## TG 16:1_36:7

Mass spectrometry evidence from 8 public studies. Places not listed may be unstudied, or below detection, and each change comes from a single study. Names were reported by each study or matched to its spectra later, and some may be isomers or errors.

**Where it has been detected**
blood plasma (Homo sapiens)  2 studies
blood serum (Homo sapiens)  1 study
MCF-7 cells (Homo sapiens)  1 study
T-47D cells (Homo sapiens)  1 study
A549 cells (Homo sapiens)  1 study
bone marrow-derived macrophages (Mus musculus)  1 study
liver (Mus musculus)  1 study
white adipose tissue (Myotis lucifugus)  1 study

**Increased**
bone marrow-derived macrophages differentiated in culture from C57BL/6J mice | TLR4 ligand (24 h) vs untreated | 1.6× (n=4)
bone marrow-derived macrophages differentiated in culture from C57BL/6J mice | TLR2 ligand (48 h) vs untreated | 2.6× (n=4)
bone marrow-derived macrophages differentiated in culture from C57BL/6J mice | TLR3 ligand (48 h) vs untreated | 4.8× (n=4)
bone marrow-derived macrophages differentiated in culture from C57BL/6J mice | TLR4 ligand (48 h) vs untreated | 6.9× (n=4); this study has 2 more such comparisons
bone marrow-derived macrophages from C57BL/6J mice | TLR2 ligand (48 h) vs untreated | 3.7× (n=4)
bone marrow-derived macrophages from C57BL/6J mice | TLR3 ligand (48 h) vs untreated | 15× (n=4)
bone marrow-derived macrophages from C57BL/6J mice | TLR4 ligand (48 h) vs untreated | 14× (n=4)
bone marrow-derived macrophages from C57BL/6J mice | TLR7 ligand (48 h) vs untreated | 14× (n=4); this study has 2 more such comparisons
bone marrow-derived macrophages from C57BL/6J mice, wild-type | interferon-beta vs untreated | 1.6× (n=4)
bone marrow-derived macrophages from C57BL/6J mice, wild-type | interferon-gamma vs untreated | 1.8× (n=4)
bone marrow-derived macrophages from C57BL/6J mice, wild-type | TLR3 ligand vs untreated | 5.6× (n=4)
bone marrow-derived macrophages from C57BL/6J mice, wild-type | TLR4 ligand vs untreated | 6.4× (n=4); this study has 4 more such comparisons
liver of adult male mice | chronic 10% CCl4 vs olive oil control | 1.7× (n=6)
human MCF-7 breast cancer cells | giredestrant plus palbociclib (7 days) vs DMSO | 2.6× (n=4)

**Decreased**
human T-47D breast cancer cells | giredestrant plus palbociclib (7 days) vs DMSO | 1.8× (n=4)